== sec61al2 – Protein transport protein Sec61 subunit alpha-like 2 in Danio rerio [Q90YL4] ==

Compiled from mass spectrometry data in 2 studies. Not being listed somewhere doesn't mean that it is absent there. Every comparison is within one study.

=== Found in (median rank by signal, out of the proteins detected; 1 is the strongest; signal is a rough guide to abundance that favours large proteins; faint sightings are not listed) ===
liver | no. 370 of 700 (1 study)
PAC2 cells | no. 4100 of 6400 (1 study)

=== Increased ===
day 28 (late stationary phase) vs day 4 (early exponential phase) [zebrafish PAC2 embryonic cell line cultured cells]: 2x (n=3)